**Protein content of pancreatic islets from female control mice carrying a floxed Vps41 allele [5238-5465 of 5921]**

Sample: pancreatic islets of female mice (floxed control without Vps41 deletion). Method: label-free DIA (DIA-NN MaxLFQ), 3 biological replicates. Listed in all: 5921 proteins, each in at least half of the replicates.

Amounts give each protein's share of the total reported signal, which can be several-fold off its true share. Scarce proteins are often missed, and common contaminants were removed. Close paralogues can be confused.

Ptprc (Receptor-type tyrosine-protein phosphatase C) [P06800]: 4.6 ppm, found in 2 of 3; Pigb (GPI alpha-1,2-mannosyltransferase 3) [Q9JJQ0]: 4.6 ppm; Gxylt1 (Glucoside xylosyltransferase 1) [Q3UHH8]: 4.5 ppm; Rras2 (Ras-related protein R-Ras2) [P62071]: 4.5 ppm; Ncbp3 (Nuclear cap-binding protein subunit 3) [Q8BZR9]: 4.5 ppm; Ankrd54 (Ankyrin repeat domain-containing protein 54) [Q91WK7]: 4.5 ppm, found in 2 of 3; Abcg2 (Broad substrate specificity ATP-binding cassette transporter ABCG2) [Q7TMS5]: 4.5 ppm; Sntb1 (Beta-1-syntrophin) [Q99L88]: 4.5 ppm; Akt3 (RAC-gamma serine/threonine-protein kinase) [Q9WUA6]: 4.5 ppm; Slc25a15 (Mitochondrial ornithine transporter 1) [Q9WVD5]: 4.5 ppm; Trappc10 (Trafficking protein particle complex subunit 10) [Q3TLI0]: 4.5 ppm; Soat1 (Sterol O-acyltransferase 1) [Q61263]: 4.5 ppm; Fra10ac1 (Protein FRA10AC1 homolog) [Q8BP78]: 4.5 ppm; Mbd3 (Methyl-CpG-binding domain protein 3) [Q9Z2D8]: 4.4 ppm; Pag1 (Phosphoprotein associated with glycosphingolipid-enriched microdomains 1) [Q3U1F9]: 4.4 ppm; Bptf (Bromodomain PHD finger transcription factor) [A2A654]: 4.4 ppm; Pigo (GPI ethanolamine phosphate transferase 3, catalytic subunit) [Q9JJI6]: 4.4 ppm; Mrps31 (Small ribosomal subunit protein mS31) [Q61733]: 4.4 ppm; Arrb2 (Beta-arrestin-2) [Q91YI4]: 4.4 ppm; Engase (Cytosolic endo-beta-N-acetylglucosaminidase) [Q8BX80]: 4.4 ppm; Dhfr (Dihydrofolate reductase) [P00375]: 4.4 ppm; Ecd (Protein ecdysoneless homolog) [Q9CS74]: 4.4 ppm; Abhd13 (Protein ABHD13) [Q80UX8]: 4.4 ppm; Zfp512b (Zinc finger protein 512B) [B7ZCR6]: 4.4 ppm.
Plcd1 (1-phosphatidylinositol 4,5-bisphosphate phosphodiesterase delta-1) [Q8R3B1]: 4.4 ppm; Uevld (Ubiquitin-conjugating enzyme E2 variant 3) [Q3U1V6]: 4.4 ppm; St7l (Suppressor of tumorigenicity 7 protein-like) [Q8K4P7]: 4.4 ppm; Gpalpp1 (GPALPP motifs-containing protein 1) [Q69ZC8]: 4.4 ppm; Dab2ip (Disabled homolog 2-interacting protein) [Q3UHC7]: 4.4 ppm; Trim32 (E3 ubiquitin-protein ligase TRIM32) [Q8CH72]: 4.4 ppm; Gda (Guanine deaminase) [Q9R111]: 4.4 ppm; Dennd3 (DENN domain-containing protein 3) [A2RT67]: 4.4 ppm; Pygo2 (Pygopus 2) [Q80V76]: 4.4 ppm; Mcm6 (DNA replication licensing factor MCM6) [P97311]: 4.4 ppm; Foxo1 (Forkhead box protein O1) [Q9R1E0]: 4.4 ppm; Ripk1 (Receptor-interacting serine/threonine-protein kinase 1) [Q60855]: 4.4 ppm; Gamt (Guanidinoacetate N-methyltransferase) [O35969]: 4.3 ppm, found in 2 of 3; Arl6ip4 (ADP-ribosylation factor-like protein 6-interacting protein 4) [Q9JM93]: 4.3 ppm; Rps6kc1 (Ribosomal protein S6 kinase delta-1) [Q8BLK9]: 4.3 ppm; Polr3a (DNA-directed RNA polymerase subunit) [B2RXC6]: 4.3 ppm; Itgb4 (Integrin beta-4) [A2A863]: 4.3 ppm; Wac (WW domain-containing adapter protein with coiled-coil) [Q924H7]: 4.3 ppm; Pikfyve (1-phosphatidylinositol 3-phosphate 5-kinase) [Q9Z1T6]: 4.3 ppm; Mrpl30 (Large ribosomal subunit protein uL30m) [Q9D7N6]: 4.3 ppm, found in 2 of 3; Elp6 (Elongator complex protein 6) [Q8BK75]: 4.3 ppm; Bloc1s5 (Biogenesis of lysosome-related organelles complex 1 subunit 5) [Q8R015]: 4.3 ppm; Mtmr12 (Myotubularin-related protein 12) [Q80TA6]: 4.3 ppm; E2f4 (Transcription factor E2F4) [Q8R0K9]: 4.3 ppm.
Phyh (Phytanoyl-CoA dioxygenase, peroxisomal) [O35386]: 4.3 ppm; Pld4 (5'-3' exonuclease PLD4) [Q8BG07]: 4.3 ppm, found in 2 of 3; Tmem50b (Transmembrane protein 50B) [Q9D1X9]: 4.3 ppm; Taok1 (Serine/threonine-protein kinase TAO1) [Q5F2E8]: 4.3 ppm; Entpd4 (Ectonucleoside triphosphate diphosphohydrolase 4) [Q9DBT4]: 4.3 ppm, found in 2 of 3; Stim2 (Stromal interaction molecule 2) [P83093]: 4.2 ppm; Sos1 (Son of sevenless homolog 1) [Q62245]: 4.2 ppm; Gstm4 (Glutathione S-transferase Mu 4) [Q8R5I6]: 4.2 ppm; Atp11a (Phospholipid-transporting ATPase IH) [P98197]: 4.2 ppm; Cln3 (Battenin) [Q61124]: 4.2 ppm; Fpgt (Fucose-1-phosphate guanylyltransferase) [G5E8F4]: 4.2 ppm; Aldh1a7 (Aldehyde dehydrogenase, cytosolic 1) [O35945]: 4.2 ppm, found in 2 of 3; Smcr8 (Guanine nucleotide exchange protein SMCR8) [Q3UMB5]: 4.2 ppm; Gsdmd (Gasdermin-D) [Q9D8T2]: 4.2 ppm; Gnmt (Glycine N-methyltransferase) [Q9QXF8]: 4.2 ppm, found in 2 of 3; Usp12 (Ubiquitin carboxyl-terminal hydrolase 12) [Q9D9M2]: 4.2 ppm; Nucks1 (Nuclear ubiquitous casein and cyclin-dependent kinase substrate 1) [Q80XU3]: 4.2 ppm; Rbp7 (Retinoid-binding protein 7) [Q9EPC5]: 4.2 ppm; Dnajc17 (DnaJ homolog subfamily C member 17) [Q91WT4]: 4.2 ppm; Tgfbrap1 (Transforming growth factor-beta receptor-associated protein 1) [Q3UR70]: 4.2 ppm; Gpatch1 (G patch domain-containing protein 1) [Q9DBM1]: 4.2 ppm; Samd4b (Protein Smaug homolog 2) [Q80XS6]: 4.2 ppm; Fbxl4 (F-box/LRR-repeat protein 4) [Q8BH70]: 4.2 ppm; Tpst1 (Protein-tyrosine sulfotransferase 1) [O70281]: 4.2 ppm.
Sardh (Sarcosine dehydrogenase, mitochondrial) [Q99LB7]: 4.2 ppm, found in 2 of 3; Sos2 (Son of sevenless homolog 2) [Q02384]: 4.1 ppm; Slc6a2 (Sodium-dependent noradrenaline transporter) [O55192]: 4.1 ppm; Mcc (Mutated in colorectal cancers) [E9PWI3]: 4.1 ppm; Map3k7 (Mitogen-activated protein kinase kinase kinase 7) [Q62073]: 4.1 ppm; Th (Tyrosine 3-monooxygenase) [P24529]: 4.1 ppm; Agpat5 (1-acyl-sn-glycerol-3-phosphate acyltransferase epsilon) [Q9D1E8]: 4.1 ppm; Gm16286 (Predicted gene 16286) [Q9CQX6]: 4.1 ppm; Anapc4 (Anaphase-promoting complex subunit 4) [Q91W96]: 4.1 ppm; Ddx27 (Probable ATP-dependent RNA helicase DDX27) [Q921N6]: 4.1 ppm; Tgfbi (Transforming growth factor-beta-induced protein ig-h3) [P82198]: 4.1 ppm; Stau2 (Double-stranded RNA-binding protein Staufen homolog 2) [Q8CJ67]: 4.1 ppm; Suco (SUN domain-containing ossification factor) [Q8C341]: 4.1 ppm; Nagpa (N-acetylglucosamine-1-phosphodiester alpha-N-acetylglucosaminidase) [Q8BJ48]: 4.1 ppm; Qpct (Glutaminyl-peptide cyclotransferase) [Q9CYK2]: 4.1 ppm; Zmym2 (Zinc finger MYM-type protein 2) [Q9CU65]: 4.1 ppm; Tbck (TBC domain-containing protein kinase-like protein) [Q8BM85]: 4.1 ppm; Ccm2 (Cerebral cavernous malformations protein 2 homolog) [Q8K2Y9]: 4.1 ppm; Sap30 (Histone deacetylase complex subunit SAP30) [O88574]: 4.1 ppm; Nosip (Nitric oxide synthase-interacting protein) [Q9D6T0]: 4.1 ppm; Fhip1b (FHF complex subunit HOOK-interacting protein 1B) [Q3U2I3]: 4.1 ppm; Dync2i2 (Cytoplasmic dynein 2 intermediate chain 2) [Q5U4F6]: 4.1 ppm; Sbno1 (Protein strawberry notch homolog 1) [Q689Z5]: 4.1 ppm; Epb41l5 (Band 4.1-like protein 5) [Q8BGS1]: 4 ppm.
Hebp1 (Heme-binding protein 1) [Q9R257]: 4 ppm; Prcp (Lysosomal Pro-X carboxypeptidase) [Q7TMR0]: 4 ppm; Bsn (Protein bassoon) [O88737]: 4 ppm; Trmt11 (tRNA (guanine(10)-N(2))-methyltransferase TRMT11) [Q9CWH5]: 4 ppm; Apob (Apolipoprotein B-100) [E9Q414]: 4 ppm, found in 2 of 3; Rbm43 (RNA-binding protein 43) [Q99J64]: 4 ppm; Qki (KH domain-containing RNA-binding protein QKI) [Q9QYS9]: 4 ppm, found in 2 of 3; Nectin2 (Nectin-2) [P32507]: 4 ppm; Nbeal1 (Neurobeachin-like 1) [E9PYP2]: 4 ppm; Plcl2 (Inactive phospholipase C-like protein 2) [Q8K394]: 4 ppm; Necap2 (Adaptin ear-binding coat-associated protein 2) [Q9D1J1]: 4 ppm; Ugcg (Ceramide glucosyltransferase) [O88693]: 4 ppm; Ptgs1 (Prostaglandin G/H synthase 1) [P22437]: 4 ppm; Cbr2 (Carbonyl reductase [NADPH] 2) [P08074]: 4 ppm, found in 2 of 3; Fam185a (Protein FAM185A) [Q7TPD2]: 4 ppm; Noc2l (Nucleolar complex protein 2 homolog) [Q9WV70]: 4 ppm; Myo1g (Unconventional myosin-Ig) [Q5SUA5]: 4 ppm, found in 2 of 3; Trio (Triple functional domain protein) [Q0KL02]: 4 ppm; Ddx20 (Probable ATP-dependent RNA helicase DDX20) [Q9JJY4]: 3.9 ppm; Krr1 (KRR1 small subunit processome component homolog) [Q8BGA5]: 3.9 ppm; Plcg2 (1-phosphatidylinositol 4,5-bisphosphate phosphodiesterase gamma-2) [Q8CIH5]: 3.9 ppm; Glce (D-glucuronyl C5-epimerase) [Q9EPS3]: 3.9 ppm; Ppm1e (Protein phosphatase 1E) [Q80TL0]: 3.9 ppm; Sdcbp (Syntenin-1) [O08992]: 3.9 ppm.
Trappc14 (Trafficking protein particle complex subunit 14) [Q3UTZ3]: 3.9 ppm; Vps41 (Vacuolar protein sorting-associated protein 41 homolog) [Q5KU39]: 3.9 ppm; Sdc2 (Syndecan-2) [P43407]: 3.9 ppm; Lyrm9 (LYR motif-containing protein 9) [Q3UN90]: 3.9 ppm; Abcd1 (ATP-binding cassette sub-family D member 1) [P48410]: 3.9 ppm; Cwc25 (Pre-mRNA-splicing factor CWC25 homolog) [Q9DBF7]: 3.9 ppm; Sirt3 (NAD-dependent protein deacetylase sirtuin-3) [Q8R104]: 3.9 ppm; Dcaf6 (DDB1- and CUL4-associated factor 6) [Q9DC22]: 3.9 ppm; Rnf34 (E3 ubiquitin-protein ligase RNF34) [Q99KR6]: 3.9 ppm; Kin (DNA/RNA-binding protein KIN17) [Q8K339]: 3.9 ppm; Mief1 (Mitochondrial dynamics protein MID51) [Q8BGV8]: 3.9 ppm; Elmo1 (Engulfment and cell motility protein 1) [Q8BPU7]: 3.9 ppm; Khnyn (Protein KHNYN) [Q80U38]: 3.9 ppm; Lamc2 (Laminin subunit gamma-2) [Q61092]: 3.9 ppm; Rpgr (X-linked retinitis pigmentosa GTPase regulator) [Q9R0X5]: 3.9 ppm; Tlcd4 (TLC domain-containing protein 4) [Q8CGF5]: 3.9 ppm; Spint1 (Kunitz-type protease inhibitor 1) [Q9R097]: 3.9 ppm; Rbm15b (Putative RNA-binding protein 15B) [Q6PHZ5]: 3.9 ppm; Pigg (Phosphatidylinositol glycan anchor biosynthesis, class G) [D3Z3Y1]: 3.9 ppm; Ldah (Lipid droplet-associated hydrolase) [Q8BVA5]: 3.8 ppm; Mib1 (E3 ubiquitin-protein ligase MIB1) [Q80SY4]: 3.8 ppm; Adam22 (Disintegrin and metalloproteinase domain-containing protein 22) [Q9R1V6]: 3.8 ppm; Fam117a (Protein FAM117A) [Q7TNF9]: 3.8 ppm; Mcoln1 (Mucolipin-1) [Q99J21]: 3.8 ppm.
Anks3 (Ankyrin repeat and SAM domain-containing protein 3) [Q9CZK6]: 3.8 ppm; Cp (Ceruloplasmin) [Q61147]: 3.8 ppm; Grk5 (G protein-coupled receptor kinase 5) [Q8VEB1]: 3.8 ppm; Akap11 (A kinase (PRKA) anchor protein 11) [E9Q777]: 3.8 ppm; Ntpcr (Cancer-related nucleoside-triphosphatase homolog) [Q9CQA9]: 3.7 ppm; Paat (ATPase PAAT) [Q9D2Q3]: 3.7 ppm; Hip1 (Huntingtin-interacting protein 1) [Q8VD75]: 3.7 ppm; Cep170b (Centrosomal protein of 170 kDa protein B) [Q80U49]: 3.7 ppm; Sharpin (Sharpin) [Q91WA6]: 3.7 ppm; Rmc1 (Regulator of MON1-CCZ1 complex) [Q8VC42]: 3.7 ppm; Slc35f6 (Solute carrier family 35 member F6) [Q8VE96]: 3.7 ppm; Parvb (Beta-parvin) [Q9ES46]: 3.7 ppm; Ift70b (Intraflagellar transport protein 70B) [Q9CY00]: 3.7 ppm; Stk11ip (Serine/threonine-protein kinase 11-interacting protein) [Q3TAA7]: 3.7 ppm; Cnot11 (CCR4-NOT transcription complex subunit 11) [Q9CWN7]: 3.7 ppm; Sidt2 (SID1 transmembrane family member 2) [Q8CIF6]: 3.7 ppm; Cnnm2 (Metal transporter CNNM2) [Q3TWN3]: 3.7 ppm; Syne1 (Nesprin-1) [Q6ZWR6]: 3.7 ppm; Disp2 (Protein dispatched homolog 2) [Q8CIP5]: 3.7 ppm, found in 2 of 3; Hnf1a (Hepatocyte nuclear factor 1-alpha) [P22361]: 3.6 ppm; Wdr54 (WD repeat-containing protein 54) [Q9R0D8]: 3.6 ppm; Mak16 (Protein MAK16 homolog) [Q8BGS0]: 3.6 ppm; Fggy (FGGY carbohydrate kinase domain-containing protein) [A2AJL3]: 3.6 ppm; Cpeb3 (Cytoplasmic polyadenylation element-binding protein 3) [Q7TN99]: 3.6 ppm.
Msto1 (Protein misato homolog 1) [Q2YDW2]: 3.6 ppm; Pacs2 (Phosphofurin acidic cluster sorting protein 2) [Q3V3Q7]: 3.6 ppm; B830017H08Rik (RIKEN cDNA B830017H08 gene) [A0A494B9C2]: 3.6 ppm; Sostdc1 (Sclerostin domain-containing protein 1) [Q9CQN4]: 3.6 ppm; Stk4 (Serine/threonine-protein kinase 4) [Q9JI11]: 3.6 ppm; Wwox (WW domain-containing oxidoreductase) [Q91WL8]: 3.6 ppm; Ifi211 (Interferon-activable protein 211) [P0DOV1]: 3.6 ppm; Oma1 (Metalloendopeptidase OMA1, mitochondrial) [Q9D8H7]: 3.6 ppm; Dlg3 (Disks large homolog 3) [P70175]: 3.6 ppm; Lipo3 (Lipase) [Q3UT41]: 3.6 ppm; Cyp4f39 (Cytochrome P450, family 4, subfamily f, polypeptide 39) [Q8BGU0]: 3.6 ppm; Cyp2s1 (Cytochrome P450 2S1) [Q9DBX6]: 3.6 ppm; Mrps2 (Small ribosomal subunit protein uS2m) [Q924T2]: 3.5 ppm; Sult2b1 (Sulfotransferase 2B1) [O35400]: 3.5 ppm; Naa16 (N-alpha-acetyltransferase 16, NatA auxiliary subunit) [Q9DBB4]: 3.5 ppm, found in 2 of 3; Uhrf1bp1 (UHRF1 (ICBP90)-binding protein 1) [B2KF50]: 3.5 ppm; Lrsam1 (E3 ubiquitin-protein ligase LRSAM1) [Q80ZI6]: 3.5 ppm; Cuzd1 (CUB and zona pellucida-like domain-containing protein 1) [P70412]: 3.5 ppm; Cetn3 (Centrin-3) [O35648]: 3.5 ppm; Sin3b (Paired amphipathic helix protein Sin3b) [Q62141]: 3.5 ppm; Znf428 (Zinc finger protein 428) [Q8C1M2]: 3.5 ppm; Znf24 (Zinc finger protein 24) [Q91VN1]: 3.5 ppm; Cep97 (Centrosomal protein of 97 kDa) [Q9CZ62]: 3.5 ppm; Pja2 (E3 ubiquitin-protein ligase Praja-2) [Q80U04]: 3.5 ppm.
Gbp2 (Guanylate-binding protein 2) [Q9Z0E6]: 3.5 ppm; Pitpnc1 (Cytoplasmic phosphatidylinositol transfer protein 1) [Q8K4R4]: 3.5 ppm; Mmtag2 (Multiple myeloma tumor-associated protein 2 homolog) [Q99LX5]: 3.5 ppm; Trim21 (E3 ubiquitin-protein ligase TRIM21) [Q62191]: 3.5 ppm; Megf9 (Multiple epidermal growth factor-like domains protein 9) [Q8BH27]: 3.5 ppm; Smarcad1 (SWI/SNF-related matrix-associated actin-dependent regulator of chromatin subfamily A containing DEAD/H box 1) [Q04692]: 3.4 ppm; Nudt9 (ADP-ribose pyrophosphatase, mitochondrial) [Q8BVU5]: 3.4 ppm, found in 2 of 3; Serinc3 (Serine incorporator 3) [Q9QZI9]: 3.4 ppm, found in 2 of 3; Pcyt1b (Choline-phosphate cytidylyltransferase B) [Q811Q9]: 3.4 ppm; Usp20 (Ubiquitin carboxyl-terminal hydrolase 20) [Q8C6M1]: 3.4 ppm; Heatr3 (HEAT repeat-containing protein 3) [Q8BQM4]: 3.4 ppm; Hectd4 (HECT domain E3 ubiquitin protein ligase 4) [E9Q2E4]: 3.4 ppm; Ep300 (Histone acetyltransferase p300) [B2RWS6]: 3.4 ppm; Nes (Nestin) [Q6P5H2]: 3.4 ppm; Herpud1 (Homocysteine-responsive endoplasmic reticulum-resident ubiquitin-like domain member 1 protein) [Q9JJK5]: 3.4 ppm; Rab27b (Ras-related protein Rab-27B) [Q99P58]: 3.3 ppm, found in 2 of 3; Psmg3 (Proteasome assembly chaperone 3) [Q9CZH3]: 3.3 ppm; C2cd4a (C2 calcium-dependent domain-containing 4A) [E9Q861]: 3.3 ppm; Tasp1 (Threonine aspartase 1) [Q8R1G1]: 3.3 ppm; Evpl (Envoplakin) [Q9D952]: 3.3 ppm; Slc7a6os (Probable RNA polymerase II nuclear localization protein SLC7A6OS) [Q7TPE5]: 3.3 ppm; Stard4 (StAR-related lipid transfer protein 4) [Q99JV5]: 3.3 ppm; Pter (N-acetyltaurine hydrolase) [Q60866]: 3.3 ppm; Dennd2d (DENN domain-containing protein 2D) [Q91VV4]: 3.3 ppm.
Zfyve27 (Protrudin) [Q3TXX3]: 3.3 ppm; Pmvk (Phosphomevalonate kinase) [Q9D1G2]: 3.3 ppm; Fbxl2 (F-box/LRR-repeat protein 2) [Q8BH16]: 3.3 ppm; Wdr20 (WD repeat-containing protein 20) [Q9D5R2]: 3.3 ppm; Cd48 (CD48 antigen) [P18181]: 3.3 ppm; Matn2 (Matrilin-2) [O08746]: 3.2 ppm; Adar (Double-stranded RNA-specific adenosine deaminase) [Q99MU3]: 3.2 ppm; Dhx37 (DEAH (Asp-Glu-Ala-His) box polypeptide 37) [Q6NZL1]: 3.2 ppm; Erbin (Erbin) [Q80TH2]: 3.2 ppm; Ift25 (Intraflagellar transport protein 25 homolog) [Q9D6H2]: 3.2 ppm; D17h6s53e (Uncharacterized protein C6orf47 homolog) [Q9Z1R4]: 3.2 ppm; C9orf72 (C9orf72, member of C9orf72-SMCR8 complex) [A2ANZ2]: 3.2 ppm.